## Bacillus subtilis yokD, SPbeta prophage-derived aminoglycoside N(3')-acetyltransferase-like protein YokD [O32003]

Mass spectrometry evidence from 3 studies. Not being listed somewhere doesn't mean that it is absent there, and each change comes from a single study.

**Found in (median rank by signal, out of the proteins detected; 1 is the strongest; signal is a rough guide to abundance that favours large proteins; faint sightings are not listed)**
  cultured cells: rank 1000 of 1600 (1 study)
  pellicle biofilm: rank 1400 of 2500 (1 study)

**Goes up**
  subtilin-induced IsaA production (2 h) vs non-induced, in crude membrane fraction of Bacillus subtilis 168 carrying pRAG3::isaA grown in LB medium: quantified only in IsaA induced (n=3)
  20 h vs 8 h of biofilm growth, in pellicle biofilm of Bacillus subtilis NCIB 3610: 3.5× (n=3)
  32 h vs 8 h of biofilm growth, in pellicle biofilm of Bacillus subtilis NCIB 3610: 6.4× (n=3)